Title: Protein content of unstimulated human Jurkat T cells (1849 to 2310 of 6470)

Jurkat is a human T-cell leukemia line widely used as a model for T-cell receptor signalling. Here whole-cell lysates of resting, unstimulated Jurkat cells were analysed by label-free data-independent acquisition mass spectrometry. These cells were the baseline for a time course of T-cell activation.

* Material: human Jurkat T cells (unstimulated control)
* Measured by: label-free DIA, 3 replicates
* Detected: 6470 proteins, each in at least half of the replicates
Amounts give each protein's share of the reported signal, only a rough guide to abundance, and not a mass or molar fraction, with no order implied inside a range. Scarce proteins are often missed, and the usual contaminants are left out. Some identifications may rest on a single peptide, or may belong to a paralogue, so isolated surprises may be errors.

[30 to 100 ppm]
* AAAS
* ABCD3
* ABCF2
* ACAD8
* ACSL4
* ACSS1
* ACTR1A
* ADD3
* ADPRS
* AFG2A
* AFG3L2
* AKAP8L
* AKR1B15/AKR1B10
* ALG5
* ALG8
* AMPD3
* ANAPC7
* ANKRD17/ANKHD1
* APOO
* ARFGAP3
* ARFIP2
* ARHGAP1
* ARHGAP45
* ARL2
* ARL6IP6
* ARMC6
* ASAH1
* ASF1A
* ASH2L
* ATAD1
* ATAD2/ATAD2B
* ATAD3A
* ATG3
* ATP13A1
* ATP2B1/ATP2B4
* ATP5MK
* ATP6V1C1
* ATP6V1D
* ATP6V1H
* ATRX
* BABAM1
* BAZ1A
* BCAS2
* BCAT2
* BCKDHA
* BIN2
* BMS1
* BUD31
* C11orf98
* C12orf57
* C19orf53
* C2orf49
* C4BPA
* CARM1
* CCDC167
* CCDC86
* CCDC97
* CD48
* CD5
* CD59
* CDC40
* CDK9
* CDKN2AIP
* CENPX
* CERS6/CERS5
* CETN2/CETN1
* CHAMP1
* CHCHD1
* CHD1
* CHD1L
* CHERP
* CHMP1B
* CIAO1
* CISD2
* CKS1B
* CLASP2
* CLIC4
* CLUH
* CNOT3
* CNPY2
* COA6
* COMMD2
* COMMD8
* COQ6
* CORO7
* COX17
* COX7C
* CPOX
* CPSF2
* CRK
* CSK
* CTCF
* CTNNBL1
* CUL1
* CUSTOS
* CWF19L1
* CYB5A
* CYFIP2
* DAP
* DCUN1D5
* DDAH2
* DDX41
* DDX51
* DNA2
* DNAAF5
* DNAJC3
* DOHH
* DPY30
* DRG1
* ECPAS
* EI24
* EIF1B/EIF1
* EIPR1
* ELAC2
* ELF1
* ELOVL5
* EMC1
* EMC10
* EMC6
* ENDOD1
* ENY2
* EPB41
* EPB41L2
* EPS15L1
* ERBIN
* ERI1
* ERI3
* ESYT1
* EXOC4
* EXOSC10
* EXOSC3
* EXOSC7
* EXOSC9
* EZH2
* FADD
* FAH
* FAM114A2
* FAM133B
* FANCI
* FDXR
* FECH
* FKBP5
* FOXK2
* FRYL
* GABPA
* GAK
* GALNT7
* GCLC
* GFUS
* GGCT
* GIGYF2
* GIMAP5
* GIT2
* GLRX5
* GLYR1
* GNE
* GNPAT
* GNPDA1
* GNS
* GOLGA3
* GPD1L
* GPX1
* GSDMD
* GSK3A/GSK3B
* GSKIP
* GSTK1
* GSTM1/GSTM2/GSTM4
* GTF2A1
* GTF2B
* GTF2F1
* GTPBP4
* GUK1
* GYG1
* HCCS
* HDAC7
* HDLBP
* HELLS
* HGS
* HIBCH
* HIRIP3
* HMBS
* HMOX2
* HPCAL1
* HPF1
* HVCN1
* HYPK
* IGBP1
* IMP3
* INCENP
* IREB2
* ISOC1
* IST1
* ISY1
* ITGAL
* ITGB5
* ITK
* IVD
* KDM2A
* KIF16B
* KIF2C
* KIF4A
* KNTC1
* KPNA6
* KYAT3
* LAMTOR1
* LARS2
* LCP2
* LEMD2
* LIG3
* LPXN
* LRRC47
* LYAR
* LYRM7
* M6PR
* MAK16
* MAP7D1
* MAVS
* MBD3
* MEAF6
* MEPCE
* MGMT
* MKI67
* MOGS
* MPHOSPH8
* MPP1
* MPST
* MPZL1
* MRE11
* MRPL21
* MRPL9
* MRPS22
* MRPS31
* MRTO4
* MSI2
* MTX1
* MYDGF
* NAA10
* NADK2
* NAE1
* NANS
* NAPG
* NCBP1
* NCK1
* NDUFAB1
* NDUFB10
* NDUFB4
* NDUFS5
* NDUFS7
* NDUFV1
* NFKB2
* NFYB
* NGDN
* NLE1
* NOC2L
* NOL10
* NOP14
* NRF1
* NSA2
* NSD2
* NTMT1
* NUBP2
* NUCB2
* NUDCD1
* NUP107
* NUP160
* NUP188
* NUP205
* NUP58
* NUP85
* NUP88
* NXN
* OARD1
* OGDH/OGDHL
* OGFR
* OSBP
* OSTF1
* OTUD6B
* PABPC3
* PAIP1
* PAIP2
* PARVG
* PCID2
* PDCD11
* PDCD2L
* PDCD6
* PDCL3
* PDE6D
* PDIA5
* PEA15
* PECAM1
* PIK3R1
* PITHD1
* PITRM1
* PLBD2
* PLEC
* PLEKHF1
* PLP2
* PNKD
* POGLUT1
* POLA2
* POLE3
* POLR1G
* POLR2A
* POLR2D
* POLR2H
* PPM1A
* PPP3CB/PPP3CA
* PPP4C
* PPP4R2
* PRKAG1
* PRKRA
* PRPSAP1
* PRRC2C
* PSMD12
* PSME3IP1
* PSMF1
* PTCD3
* PTPN7
* QDPR
* QTRT1
* QTRT2
* RAB5B
* RAB8A/RAB8B
* RAB8B
* RABL6
* RACGAP1
* RAD50
* RAE1
* RBM25
* RBM41
* RCN1
* RCN2
* RCOR3/RCOR1
* RDH11
* RECQL5
* RELA
* RHEB
* RHOT1
* RING1/RNF2
* RIOK1
* RIOX1
* RNF181
* RNF2
* RNF20
* RNF213
* ROCK1
* RPAIN
* RPP30
* RPRD1A
* RPS27L
* RPTOR
* RRAS/RRAS2
* RRP15
* RTCA
* RWDD4
* SART3
* SCAMP3
* SCML2
* SDE2
* SDF2L1
* SEC16A
* SEC62
* SEC63
* SH3GL1
* SHPRH
* SIKE1
* SIT1
* SLBP
* SLC16A1
* SLC1A5
* SLC25A11
* SLC25A12/SLC25A13
* SLC25A24
* SLC29A1
* SLC2A1
* SMARCA2/SMARCA4
* SMARCD1
* SMCHD1
* SMIM24
* SMNDC1
* SNF8
* SNRPE
* SNX12
* SNX5
* SNX6
* SOAT1
* SPIN1
* SPOUT1
* SSBP2/SSBP4/SSBP3
* SSR3
* SSR4
* SSU72
* STAT3
* STIM1
* STX18
* SUMF2
* SUPV3L1
* TACC3
* TBC1D15
* TBRG4
* TCF12
* THOC6
* THY1
* TIAL1
* TIGAR
* TIMELESS
* TIMM10
* TIMM8B
* TIMM9
* TJP3
* TLE3/TLE4
* TMED2
* TMEM30A
* TMEM43
* TMX2
* TNFAIP8
* TOMM20
* TOMM34
* TPP1
* TPR
* TRAJ3
* TRAPPC2L
* TRAPPC5
* TRIM25
* TRIM56
* TRMT6
* TRPM2
* TRUB1
* TSNAX
* TSSC4
* TSTD1
* TTC4
* TTF2
* TTN
* TUBB2A/TUBB2B
* TXLNA/TXLNG
* TXNDC9
* TYK2
* UAP1/UAP1L1
* UBE2O
* UBE2R2
* UBLCP1
* UBXN4
* UNC119B/UNC119
* UQCRQ
* USP48
* UTP14A
* UTP15
* UTP3
* VWA8
* WBP2
* WDR44
* WTAP
* XAB2
* XPOT
* YKT6
* YME1L1
* YTHDF2
* YTHDF3/YTHDF1/YTHDF2
* ZC3H14
* ZNF830
* ZPR1